Proteome differences between 96 h mouse gastruloids and their parent ES cells (rows 1–313 of 1254)

This compares whole mouse gastruloids at 96 h, two days after a Wnt-activating CHIR99021 pulse, with the ES cells grown in serum and LIF that seeded them. By this stage gastruloids are elongating and contain mesodermal, endodermal and neural progenitor populations.

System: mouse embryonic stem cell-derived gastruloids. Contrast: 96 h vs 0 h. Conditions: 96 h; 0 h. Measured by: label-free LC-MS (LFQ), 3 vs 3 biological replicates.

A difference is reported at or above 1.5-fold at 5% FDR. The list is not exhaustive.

Of 4858 proteins tested, 569 were higher and 685 lower in “96 h” than in “0 h”.

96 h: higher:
* Rbp1 Retinol-binding protein 1 [Q00915]; 45x, 3/3 agree
* Peg3 Paternally-expressed gene 3 protein [Q3URU2]; 16x, 3/3 agree
* Dpysl5 Dihydropyrimidinase-related protein 5 [Q9EQF6]; 10x, 3/3 agree
* Ptbp2 Polypyrimidine tract-binding protein 2 [Q91Z31]; 8.2x, 3/3 agree
* Crabp2 Cellular retinoic acid-binding protein 2 [P22935]; 7.5x, 3/3 agree
* Cul7 Cullin-7 [Q8VE73]; 7.2x, 3/3 agree
* Zyx Zyxin [Q62523]; 6.5x, 3/3 agree
* Ptk7 Inactive tyrosine-protein kinase 7 [Q8BKG3]; 6.3x, 3/3 agree
* Grsf1 G-rich sequence factor 1 [Q8C5Q4]; 6x, 3/3 agree
* Dpysl2 Dihydropyrimidinase-related protein 2 [O08553]; 5.8x, 3/3 agree
* Oat Ornithine aminotransferase, mitochondrial [P29758]; 5.4x, 3/3 agree
* Pxdn Peroxidasin homolog [Q3UQ28]; 5.4x, 3/3 agree
* Pak1 Serine/threonine-protein kinase PAK 1 [O88643]; 5.1x, 3/3 agree
* Hmgn5 High mobility group nucleosome-binding domain-containing protein 5 [Q9JL35]; 5x, 3/3 agree
* Marcks Myristoylated alanine-rich C-kinase substrate [P26645]; 4.9x, 3/3 agree
* Hmgb3 High mobility group protein B3 [O54879]; 4.6x, 3/3 agree
* Rbm3 RNA-binding protein 3 [O89086]; 4.5x, 3/3 agree
* Pclaf PCNA-associated factor [Q9CQX4]; 4.2x, 3/3 agree
* Fads2 Acyl-CoA 6-desaturase [Q9Z0R9]; 4x, 3/3 agree
* Selenoh Selenoprotein H [Q3UQA7]; 4x, 3/3 agree
* Lrp1 Prolow-density lipoprotein receptor-related protein 1 [Q91ZX7]; 4x, 3/3 agree
* Cbx2 Chromobox protein homolog 2 [P30658]; 3.8x, 3/3 agree
* Dnmt3b DNA (cytosine-5)-methyltransferase 3B [O88509]; 3.7x, 3/3 agree
* Pcbp4 Poly(rC)-binding protein 4 [P57724]; 3.7x, 3/3 agree
* Sh3bgrl Adapter Sh3bgrl [Q9JJU8]; 3.6x, 3/3 agree
* Msi1 RNA-binding protein Musashi homolog 1 [Q61474]; 3.5x, 3/3 agree
* Zdbf2 DBF4-type zinc finger-containing protein 2 homolog [Q5SS00]; 3.4x, 3/3 agree
* Fah Fumarylacetoacetase [P35505]; 3.4x, 3/3 agree
* Arid3b AT-rich interactive domain-containing protein 3B [Q9Z1N7]; 3.4x, 3/3 agree
* Crmp1 Dihydropyrimidinase-related protein 1 [P97427]; 3.3x, 3/3 agree
* Selenot Thioredoxin reductase-like selenoprotein T [P62342]; 3.3x, 2/2 agree
* Gpc4 Glypican-4 [P51655]; 3.2x, 3/3 agree
* Scd2/Scd3 Stearoyl-CoA desaturase 2 [P13011]; 3.2x, 3/3 agree
* Ca2 Carbonic anhydrase 2 [P00920]; 3.2x, 3/3 agree
* Soat1 Sterol O-acyltransferase 1 [Q61263]; 3.2x, 3/3 agree
* Cpd Carboxypeptidase D [O89001]; 3.2x, 3/3 agree
* Arhgap35 Rho GTPase-activating protein 35 [Q91YM2]; 3.1x, 3/3 agree
* Trio Triple functional domain protein [Q0KL02]; 3.1x, 3/3 agree
* Limd2 LIM domain-containing protein 2 [Q8BGB5]; 3x, 3/3 agree
* Gpx1 Glutathione peroxidase 1 [P11352]; 2.9x, 3/3 agree
* Gls Glutaminase kidney isoform, mitochondrial [D3Z7P3]; 2.9x, 3/3 agree
* Cfl2 Cofilin-2 [P45591]; 2.9x, 3/3 agree
* Igf2bp3 Insulin-like growth factor 2 mRNA-binding protein 3 [Q9CPN8]; 2.9x, 3/3 agree
* Slc1a4 Neutral amino acid transporter A [O35874]; 2.9x, 3/3 agree
* Emb Embigin [P21995]; 2.9x, 3/3 agree
* Pomp Proteasome maturation protein [Q9CQT5]; 2.9x, 3/3 agree
* Fhl3 Four and a half LIM domains protein 3 [Q9R059]; 2.8x, 3/3 agree
* Fasn Fatty acid synthase [P19096]; 2.8x, 3/3 agree
* Smarca1 SWI/SNF-related matrix-associated actin-dependent regulator of chromatin subfamily A member 1 [Q6PGB8]; 2.8x, 3/3 agree
* Ssbp3 Single-stranded DNA-binding protein 3 [Q9D032]; 2.8x, 3/3 agree
* Maged2 Melanoma-associated antigen D1 [Q99PB4]; 2.8x, 3/3 agree
* Arfgap2 ADP-ribosylation factor GTPase-activating protein 2 [Q99K28]; 2.8x, 3/3 agree
* Crot Peroxisomal carnitine O-octanoyltransferase [Q9DC50]; 2.8x, 3/3 agree
* Tia1 Cytotoxic granule associated RNA binding protein TIA1 [P52912]; 2.8x, 3/3 agree
* Prcp Lysosomal Pro-X carboxypeptidase [Q7TMR0]; 2.8x, 3/3 agree
* Tes Testin [P47226]; 2.8x, 3/3 agree
* Farp1 FERM, ARHGEF and pleckstrin domain-containing protein 1 [F8VPU2]; 2.7x, 3/3 agree
* Mrfap1 MORF4 family-associated protein 1 [Q9CQL7]; 2.7x, 3/3 agree
* Pls3 Plastin-3 [Q99K51]; 2.7x, 3/3 agree
* Ogfr Opioid growth factor receptor [Q99PG2]; 2.7x, 3/3 agree
* Selenof Selenoprotein F [Q9ERR7]; 2.7x, 3/3 agree
* Eef1akmt1 EEF1A lysine methyltransferase 1 [Q9CY45]; 2.6x, 3/3 agree
* Slc27a3 Long-chain fatty acid transport protein 3 [O88561]; 2.6x, 3/3 agree
* Tcf25 Ribosome quality control complex subunit TCF25 [Q8R3L2]; 2.6x, 3/3 agree
* Znf428 Zinc finger protein 428 [Q8C1M2]; 2.6x, 3/3 agree
* Elp5 Elongator complex protein 5 [Q99L85]; 2.6x, 3/3 agree
* Cyp51a1 Lanosterol 14-alpha demethylase [Q8K0C4]; 2.6x, 3/3 agree
* Plcg2 1-phosphatidylinositol 4,5-bisphosphate phosphodiesterase gamma-2 [Q8CIH5]; 2.6x, 3/3 agree
* Dut Deoxyuridine 5'-triphosphate nucleotidohydrolase [Q9CQ43]; 2.6x, 3/3 agree
* Pmm2 Phosphomannomutase 2 [Q9Z2M7]; 2.6x, 3/3 agree
* Wiz Protein Wiz [O88286]; 2.6x, 3/3 agree
* Ptrhd1 Putative peptidyl-tRNA hydrolase PTRHD1 [D3Z4S3]; 2.6x, 3/3 agree
* Txnrd1 Thioredoxin reductase 1, cytoplasmic [Q9JMH6]; 2.6x, 3/3 agree
* Lsr Lipolysis-stimulated lipoprotein receptor [Q99KG5]; 2.6x, 3/3 agree
* Irgm1 Immunity-related GTPase family M protein 1 [Q60766]; 2.6x, 3/3 agree
* Epha2 Ephrin type-A receptor 2 [Q03145]; 2.6x, 3/3 agree
* Kif1a Kinesin-like protein KIF1A [P33173]; 2.6x, 3/3 agree
* Oxa1l Mitochondrial inner membrane protein OXA1L [Q8BGA9]; 2.5x, 3/3 agree

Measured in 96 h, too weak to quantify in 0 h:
* Lhpp Phospholysine phosphohistidine inorganic pyrophosphate phosphatase [Q9D7I5]; 3/3 replicates
* Alox15 Polyunsaturated fatty acid lipoxygenase ALOX15 [P39654]; 3/3 replicates
* Cdh2 Cadherin-2 [P15116]; 3/3 replicates
* Vrtn Vertnin [Q3SYK4]; 3/3 replicates
* Ebp 3-beta-hydroxysteroid-Delta(8),Delta(7)-isomerase [P70245]; 3/3 replicates
* Dock11 Dedicator of cytokinesis protein 11 [A2AF47]; 3/3 replicates
* Sort1 Sortilin [Q6PHU5]; 3/3 replicates
* Frem2 FRAS1-related extracellular matrix protein 2 [Q6NVD0]; 3/3 replicates
* Prom1 Prominin-1 [O54990]; 3/3 replicates
* Polr2l DNA-directed RNA polymerases I, II, and III subunit RPABC5 [P62876]; 3/3 replicates
* Gbp2 Guanylate-binding protein 2 [Q9Z0E6]; 3/3 replicates
* Gpc1 Glypican-1 [Q9QZF2]; 3/3 replicates
* Prtg Protogenin [Q2EY15]; 3/3 replicates
* Efnb1 Ephrin-B1 [P52795]; 3/3 replicates
* Galnt7 N-acetylgalactosaminyltransferase 7 [Q80VA0]; 3/3 replicates
* Mdk Midkine [P12025]; 3/3 replicates
* Erap1 Endoplasmic reticulum aminopeptidase 1 [Q9EQH2]; 3/3 replicates
* Sall2 Sal-like protein 2 [Q9QX96]; 3/3 replicates
* Tcaf1 TRPM8 channel-associated factor 1 [Q8BNE1]; 3/3 replicates
* Dipk2a Divergent protein kinase domain 2A [Q3USZ8]; 3/3 replicates
* Mrc2 C-type mannose receptor 2 [Q64449]; 3/3 replicates
* Igdcc3 Immunoglobulin superfamily DCC subclass member 3 [Q8BQC3]; 3/3 replicates
* Nt5e 5'-nucleotidase [Q61503]; 3/3 replicates
* Cntfr Ciliary neurotrophic factor receptor subunit alpha [O88507]; 3/3 replicates
* Cdx2 Homeobox protein CDX-2 [P43241]; 3/3 replicates
* Slc25a10 Mitochondrial dicarboxylate carrier [Q9QZD8]; 3/3 replicates
* Psmb8 Proteasome subunit beta type-8 [P28063]; 3/3 replicates
* Ca3 Carbonic anhydrase 3 [P16015]; 3/3 replicates
* Map3k20 Mitogen-activated protein kinase kinase kinase 20 [Q9ESL4]; 3/3 replicates
* Odc1 Ornithine decarboxylase [P00860]; 3/3 replicates
* Fst Follistatin [P47931]; 3/3 replicates
* Rbmx RNA-binding motif protein, X chromosome [Q9WV02]; 3/3 replicates
* Fgf8 Fibroblast growth factor 8 [P37237]; 3/3 replicates
* Gkap1 G kinase-anchoring protein 1 [Q9JMB0]; 3/3 replicates
* Ncoa2 Nuclear receptor coactivator 2 [Q61026]; 3/3 replicates
* Cdkn1a Cyclin-dependent kinase inhibitor 1 [P39689]; 3/3 replicates
* Il17rd Interleukin-17 receptor D [Q8JZL1]; 3/3 replicates
* Znf385a Zinc finger protein 385A [Q8VD12]; 3/3 replicates
* Ccdc93 Coiled-coil domain-containing protein 93 [Q7TQK5]; 3/3 replicates
* Map7d1 MAP7 domain-containing protein 1 [A2AJI0]; 3/3 replicates
* Ccnd1 G1/S-specific cyclin-D1 [P25322]; 3/3 replicates
* gag-pol Putative gag-pol protein [Q1W5W7]; 3/3 replicates
* Ormdl1 ORM1-like protein 1 [Q921I0]; 3/3 replicates
* B3gnt7 UDP-GlcNAc:betaGal beta-1,3-N-acetylglucosaminyltransferase 7 [Q8K0J2]; 3/3 replicates
* Tpbg Trophoblast glycoprotein [Q9Z0L0]; 3/3 replicates
* Ndn Necdin [P25233]; 3/3 replicates
* Suv39h1 Histone-lysine N-methyltransferase SUV39H1 [O54864]; 3/3 replicates
* Actc1/Acta1/Acta2 Actin, alpha cardiac muscle 1 [P68033]; 3/3 replicates
* Pim2 Serine/threonine-protein kinase pim-2 [Q62070]; 3/3 replicates
* Sh3kbp1 SH3 domain-containing kinase-binding protein 1 [Q8R550]; 3/3 replicates
* Igtp Immunity-related GTPase family M protein 3 [Q9DCE9]; 3/3 replicates
* Gdap1l1 Ganglioside-induced differentiation-associated protein 1-like 1 [Q8VE33]; 3/3 replicates
* Ift22 Intraflagellar transport protein 22 homolog [Q9DAI2]; 3/3 replicates
* Mcc Mutated in colorectal cancers [G3UW40]; 3/3 replicates
* Parva Alpha-parvin [Q9EPC1]; 3/3 replicates
* Cirbp Cold-inducible RNA-binding protein [P60824]; 3/3 replicates
* Dapk1 Death-associated protein kinase 1 [Q80YE7]; 3/3 replicates
* Parp9 Protein mono-ADP-ribosyltransferase PARP9 [Q8CAS9]; 3/3 replicates
* Mrtfb Myocardin-related transcription factor B [P59759]; 3/3 replicates
* Hdgfl3 Hepatoma-derived growth factor-related protein 3 [Q9JMG7]; 3/3 replicates
* Slc25a24 Mitochondrial adenyl nucleotide antiporter SLC25A24 [Q8BMD8]; 3/3 replicates
* Sh3pxd2b SH3 and PX domain-containing protein 2B [A2AAY5]; 3/3 replicates
* Wls Protein wntless homolog [Q6DID7]; 3/3 replicates
* Armcx2 Armadillo repeat-containing X-linked protein 2 [Q6A058]; 3/3 replicates
* Keap1 Kelch-like ECH-associated protein 1 [Q9Z2X8]; 3/3 replicates
* Cthrc1 Collagen triple helix repeat-containing protein 1 [Q9D1D6]; 3/3 replicates
* Setd7 Histone-lysine N-methyltransferase SETD7 [Q8VHL1]; 3/3 replicates
* Pdzd11 PDZ domain-containing protein 11 [Q9CZG9]; 3/3 replicates
* Vangl2 Vang-like protein 2 [Q91ZD4]; 3/3 replicates
* Taf12 Transcription initiation factor TFIID subunit 12 [Q8VE65]; 3/3 replicates
* Tbxt T-box transcription factor T [P20293]; 3/3 replicates
* Nr6a1 Nuclear receptor subfamily 6 group A member 1 [Q64249]; 3/3 replicates
* Ppp4r4 Serine/threonine-protein phosphatase 4 regulatory subunit 4 [Q8C0Y0]; 3/3 replicates
* Akt1s1 Proline-rich AKT1 substrate 1 [Q9D1F4]; 3/3 replicates
* Ccdc85c Coiled-coil domain-containing protein 85C [E9Q6B2]; 3/3 replicates
* Acbd6 Acyl-CoA-binding domain-containing protein 6 [Q9D061]; 3/3 replicates
* Nmnat1 Nicotinamide/nicotinic acid mononucleotide adenylyltransferase 1 [Q9EPA7]; 3/3 replicates
* Nefm Neurofilament medium polypeptide [P08553]; 3/3 replicates

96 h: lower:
* Esrrb Steroid hormone receptor ERR2 [Q61539]; 120x, 2/2 agree
* Ahnak AHNAK nucleoprotein [E9Q616]; 76x, 2/2 agree
* Myof Myoferlin [Q69ZN7]; 71x, 3/3 agree
* Lmna Prelamin-A/C [P48678]; 24x, 2/2 agree
* Gcna Germ cell nuclear acidic protein [A0A1D9BZF0]; 21x, 3/3 agree
* Myo18a Unconventional myosin-XVIIIa [Q9JMH9]; 20x, 3/3 agree
* Ly75 Lymphocyte antigen 75 [Q60767]; 13x, 3/3 agree
* Cd9 CD9 antigen [P40240]; 12x, 2/2 agree
* Tet1 Methylcytosine dioxygenase TET1 [Q3URK3]; 11x, 3/3 agree
* Hspb1 Heat shock protein beta-1 [P14602]; 9.7x, 3/3 agree
* Tuba3a Tubulin alpha-3 chain [P05214]; 9.6x, 3/3 agree
* Flot1 Flotillin-1 [O08917]; 8.7x, 2/2 agree
* Myo1c Unconventional myosin-Ic [Q9WTI7]; 8.6x, 3/3 agree
* Septin1 Septin-1 [P42209]; 8.5x, 2/2 agree
* Fabp3 Fatty acid-binding protein, heart [P11404]; 8.5x, 3/3 agree
* Pfkp ATP-dependent 6-phosphofructokinase, platelet type [Q9WUA3]; 7.7x, 3/3 agree
* Npl N-acetylneuraminate lyase [Q9DCJ9]; 7.6x, 3/3 agree
* Zfp980 OTTMUSG00000011070 protein [Q4VA13]; 7.1x, 3/3 agree
* Slc38a4 Sodium-coupled neutral amino acid transporter 4 [Q8R1S9]; 7.1x, 3/3 agree
* Sox2 Transcription factor SOX-2 [P48432]; 7.1x, 3/3 agree
* Aldh1b1 Aldehyde dehydrogenase X, mitochondrial [Q9CZS1]; 7.1x, 3/3 agree
* Fbxo2 F-box only protein 2 [Q80UW2]; 6.8x, 2/2 agree
* Zfp997 Uncharacterized protein [Q3ULF1]; 6.5x, 2/2 agree
* Kit Mast/stem cell growth factor receptor Kit [P05532]; 6.3x, 3/3 agree
* Rnf17 RING finger protein 17 [Q99MV7]; 6.2x, 3/3 agree
* Llgl2 LLGL scribble cell polarity complex component 2 [Q3TJ91]; 6.1x, 3/3 agree
* Dppa5a Developmental pluripotency-associated protein 5A [Q9CQS7]; 6x, 3/3 agree
* Txnip Thioredoxin-interacting protein [Q8BG60]; 5.8x, 3/3 agree
* Mvp Major vault protein [Q9EQK5]; 5.8x, 3/3 agree
* Hspg2 Basement membrane-specific heparan sulfate proteoglycan core protein [Q05793]; 5.7x, 3/3 agree
* Usp28 Ubiquitin carboxyl-terminal hydrolase 28 [Q5I043]; 5.6x, 3/3 agree
* Dppa4 Developmental pluripotency-associated protein 4 [Q8CCG4]; 5.5x, 3/3 agree
* Cth Cystathionine gamma-lyase [Q8VCN5]; 5.4x, 3/3 agree
* Ephx1 Epoxide hydrolase 1 [Q9D379]; 5.3x, 3/3 agree
* Baz1a Bromodomain adjacent to zinc finger domain protein 1A [O88379]; 5.1x, 3/3 agree
* Plcd1 1-phosphatidylinositol 4,5-bisphosphate phosphodiesterase delta-1 [Q8R3B1]; 5.1x, 3/3 agree
* Zfp57 Zinc finger protein 57 [Q8C6P8]; 5x, 3/3 agree
* Rbpj Recombining binding protein suppressor of hairless [P31266]; 5x, 3/3 agree
* Ak4 Adenylate kinase 4, mitochondrial [Q9WUR9]; 4.9x, 3/3 agree
* Cpt1a Carnitine O-palmitoyltransferase 1, liver isoform [P97742]; 4.9x, 3/3 agree
* Plod1 Procollagen-lysine,2-oxoglutarate 5-dioxygenase 1 [Q9R0E2]; 4.7x, 3/3 agree
* Tst Thiosulfate sulfurtransferase [P52196]; 4.7x, 3/3 agree
* Acsf2 Medium-chain acyl-CoA ligase ACSF2, mitochondrial [Q8VCW8]; 4.6x, 3/3 agree
* Ckb Creatine kinase B-type [Q04447]; 4.6x, 3/3 agree
* Sorl1 Sortilin-related receptor [O88307]; 4.6x, 3/3 agree
* Gpa33 Cell surface A33 antigen [Q9JKA5]; 4.6x, 3/3 agree
* Rbmxl2 [Q9DAE2]; 4.5x, 3/3 agree
* Upp1 Uridine phosphorylase 1 [P52624]; 4.4x, 3/3 agree
* Apoe Apolipoprotein E [P08226]; 4.4x, 3/3 agree
* Znf106 Zinc finger protein 106 [O88466]; 4.4x, 3/3 agree
* Mov10 Putative helicase MOV-10 [P23249]; 4.4x, 3/3 agree
* Pyst3 Dual specificity protein phosphatase [Q8K1S9]; 4.3x, 3/3 agree
* Fblim1 Filamin-binding LIM protein 1 [Q71FD7]; 4.2x, 3/3 agree
* Anxa2 Annexin A2 [P07356]; 4.2x, 3/3 agree
* Abcc4 ATP-binding cassette sub-family C member 4 [E9Q236]; 4.1x, 3/3 agree
* Tdh L-threonine 3-dehydrogenase, mitochondrial [Q8K3F7]; 4.1x, 3/3 agree
* Eras GTPase ERas [Q7TN89]; 4.1x, 3/3 agree
* Itpk1 Inositol-tetrakisphosphate 1-kinase [Q8BYN3]; 4.1x, 3/3 agree
* Dnmt3l DNA (cytosine-5)-methyltransferase 3-like [Q9CWR8]; 4x, 3/3 agree
* Nfatc2ip NFATC2-interacting protein [O09130]; 3.9x, 3/3 agree
* Dhtkd1 2-oxoadipate dehydrogenase complex component E1 [A2ATU0]; 3.9x, 3/3 agree
* Pawr PRKC apoptosis WT1 regulator protein [Q925B0]; 3.7x, 2/2 agree
* Wdtc1 WD and tetratricopeptide repeats protein 1 [Q80ZK9]; 3.7x, 3/3 agree
* Cep55 Centrosomal protein of 55 kDa [Q8BT07]; 3.6x, 3/3 agree
* Gm14295 Novel KRAB box and zinc finger, C2H2 type domain containing protein [A2BG91]; 3.6x, 3/3 agree
* Atp1b1 Sodium/potassium-transporting ATPase subunit beta-1 [P14094]; 3.6x, 3/3 agree
* Myo1e Unconventional myosin-Ie [E9Q634]; 3.6x, 3/3 agree
* Tubb2b Tubulin beta-2B chain [Q9CWF2]; 3.5x, 3/3 agree
* Flnb Filamin-B [Q80X90]; 3.5x, 3/3 agree
* Slc25a20 Mitochondrial carnitine/acylcarnitine carrier protein [Q9Z2Z6]; 3.5x, 3/3 agree
* Mtf2 Metal-response element-binding transcription factor 2 [Q02395]; 3.5x, 3/3 agree
* Sec14l1 SEC14-like protein 1 [A8Y5H7]; 3.4x, 2/2 agree
* Pura Transcriptional activator protein Pur-alpha [P42669]; 3.4x, 3/3 agree
* Scml2 Scm polycomb group protein like 2 [B1AVB2]; 3.4x, 3/3 agree
* Anln Anillin [Q8K298]; 3.4x, 3/3 agree
* Sfn 14-3-3 protein sigma [O70456]; 3.4x, 3/3 agree
* Utf1 Undifferentiated embryonic cell transcription factor 1 [Q6J1H4]; 3.3x, 3/3 agree
* Sgo2a Shugoshin 2A [Q7TSY8]; 3.3x, 2/2 agree

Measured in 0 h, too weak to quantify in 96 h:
* Tgm2 Protein-glutamine gamma-glutamyltransferase 2 [P21981]; 3/3 replicates
* Chd2 Chromodomain-helicase-DNA-binding protein 2 [E9PZM4]; 3/3 replicates
* AU018091 Expressed sequence AU018091 [Q66JW0]; 3/3 replicates
* Garre1 Granule associated Rac and RHOG effector 1 [Q8C5X1]; 3/3 replicates
* Mcam Cell surface glycoprotein MUC18 [Q8R2Y2]; 3/3 replicates
* Nid1 Nidogen-1 [P10493]; 3/3 replicates
* Isoc2a Isochorismatase domain-containing protein 2A [P85094]; 3/3 replicates
* Icam1 Intercellular adhesion molecule 1 [Q922B3]; 3/3 replicates
* Tfcp2l1 Transcription factor CP2-like protein 1 [Q3UNW5]; 3/3 replicates
* Lgals3 Galectin-3 [P16110]; 3/3 replicates
* Triml2 TU4 isoform A [B2M0R4]; 3/3 replicates
* Capn5 Calpain-5 [O08688]; 3/3 replicates
* Morc1 MORC family CW-type zinc finger protein 1 [Q9WVL5]; 3/3 replicates
* Serpinb6c Serpinb6c protein [Q6P6K7]; 3/3 replicates
* Tcl1a T-cell leukemia/lymphoma protein 1A [P56280]; 3/3 replicates
* Chchd10 CHCH domain-containing protein [Q2V056]; 3/3 replicates
* Fkbp6 Inactive peptidyl-prolyl cis-trans isomerase FKBP6 [Q91XW8]; 3/3 replicates
* Mybl2 Myb-related protein B [P48972]; 3/3 replicates
* Serpinb1a Leukocyte elastase inhibitor A [Q9D154]; 3/3 replicates
* Atp1a3 Sodium/potassium-transporting ATPase subunit alpha-3 [Q6PIC6]; 3/3 replicates
* Cldn4 Claudin-4 [O35054]; 3/3 replicates
* Isca2 Iron-sulfur cluster assembly 2 homolog, mitochondrial [Q9DCB8]; 3/3 replicates
* Mreg Melanoregulin [Q6NVG5]; 3/3 replicates
* Oas1a 2'-5'-oligoadenylate synthase 1A [P11928]; 3/3 replicates
* Parvb Beta-parvin [Q9ES46]; 3/3 replicates
* Acss1 Acetyl-coenzyme A synthetase 2-like, mitochondrial [Q99NB1]; 3/3 replicates
* Grtp1 Growth hormone-regulated TBC protein 1 [Q9D3N8]; 3/3 replicates
* Phf11 PHD finger protein 11 [A6H5X4]; 3/3 replicates
* Slc44a1 Choline transporter-like protein 1 [Q6X893]; 3/3 replicates
* Mme Neprilysin [Q61391]; 3/3 replicates
* Nars2 Asparaginyl-tRNA synthetase [Q8BGV0]; 3/3 replicates
* Gsn Gelsolin [P13020]; 3/3 replicates
* Setd6 N-lysine methyltransferase SETD6 [Q9CWY3]; 3/3 replicates
* Gm17067 Predicted gene 17067 [E9Q6S4]; 3/3 replicates
* Kat6b Histone acetyltransferase KAT6B [Q8BRB7]; 3/3 replicates
* Lad1 Ladinin-1 [P57016]; 3/3 replicates
* Cripto Teratocarcinoma-derived growth factor [P51865]; 3/3 replicates
* Dazl Deleted in azoospermia-like [Q64368]; 3/3 replicates
* Sparc SPARC [P07214]; 3/3 replicates
* Hsd17b14 L-fucose dehydrogenase [E9Q3D4]; 3/3 replicates
* Tdrd12 Putative ATP-dependent RNA helicase TDRD12 [Q9CWU0]; 3/3 replicates
* Inpp5d Phosphatidylinositol 3,4,5-trisphosphate 5-phosphatase 1 [Q9ES52]; 3/3 replicates
* Tex14 Inactive serine/threonine-protein kinase TEX14 [Q7M6U3]; 3/3 replicates
* Nefh Neurofilament heavy polypeptide [P19246]; 3/3 replicates
* Nr0b1 Nuclear receptor subfamily 0 group B member 1 [Q61066]; 3/3 replicates
* Agpat2 1-acyl-sn-glycerol-3-phosphate acyltransferase beta [Q8K3K7]; 3/3 replicates
* Aurkc Aurora kinase C [O88445]; 3/3 replicates
* Sun2 SUN domain-containing protein 2 [Q8BJS4]; 3/3 replicates
* Rfx2 DNA-binding protein RFX2 [P48379]; 3/3 replicates
* Fthl17e Ferritin heavy polypeptide-like 17E [Q99MX2]; 3/3 replicates
* Fam25a Protein FAM25A [Q8CF02]; 3/3 replicates
* Rigi Antiviral innate immune response receptor RIG-I [Q6Q899]; 3/3 replicates
* Hck Tyrosine-protein kinase HCK [P08103]; 3/3 replicates
* Tbx3 T-box transcription factor TBX3 [P70324]; 3/3 replicates
* Lmo7 LIM domain only 7 [E9PYF4]; 3/3 replicates
* Rpp25 Ribonuclease P protein subunit p25 [Q91WE3]; 3/3 replicates
* Fbxo42 F-box only protein 42 [Q6PDJ6]; 3/3 replicates
* Smtn Smoothelin [Q921U8]; 3/3 replicates
* Snx30 Sorting nexin-30 [Q8CE50]; 3/3 replicates
* Rad1 Cell cycle checkpoint protein RAD1 [Q9QWZ1]; 3/3 replicates
* Pros1 Vitamin K-dependent protein S [Q08761]; 3/3 replicates
* Tgif1 Homeobox protein TGIF1 [P70284]; 3/3 replicates
* Pnma6e PNMA family member 6E [A0A140LIU8]; 3/3 replicates
* Stag3 Cohesin subunit SA-3 [O70576]; 3/3 replicates
* Gigyf1 GRB10-interacting GYF protein 1 [Q99MR1]; 3/3 replicates
* Clgn Calmegin [P52194]; 3/3 replicates
* Rpia Ribose-5-phosphate isomerase [P47968]; 3/3 replicates
* Znf516 Zinc finger protein 516 [Q7TSH3]; 3/3 replicates
* Ppp1r1a Protein phosphatase 1 regulatory subunit 1A [Q9ERT9]; 3/3 replicates
* Enox1 Ecto-NOX disulfide-thiol exchanger 1 [Q8BHR2]; 3/3 replicates
* Atp11b Phospholipid-transporting ATPase IF [Q6DFW5]; 3/3 replicates
* Tfeb Transcription factor EB [Q9R210]; 3/3 replicates
* Niban1 Protein Niban 1 [Q3UW53]; 3/3 replicates
* Gdf3 Growth/differentiation factor 3 [Q07104]; 3/3 replicates
* Zcchc9 Zinc finger CCHC domain-containing protein 9 [Q8R1J3]; 3/3 replicates
* Urah 5-hydroxyisourate hydrolase [Q9CRB3]; 3/3 replicates
* Khdc3 KH domain-containing protein 3 [Q9CWU5]; 3/3 replicates
* Slc25a31 ADP/ATP translocase 4 [Q3V132]; 3/3 replicates
* Hook2 Protein Hook homolog 2 [Q7TMK6]; 3/3 replicates

N-cadherin (Cdh2) and Protogenin are detected only in gastruloids, and Musashi-1, Peg3 and Dpysl2/Dpysl5 increase, in line with emerging mesoderm and neural tissue. Pluripotency-associated Dppa5a, Dppa2, Sox2 and Esrrb fall. Changes in whole aggregates can reflect altered cell-type composition as well as changes within cells.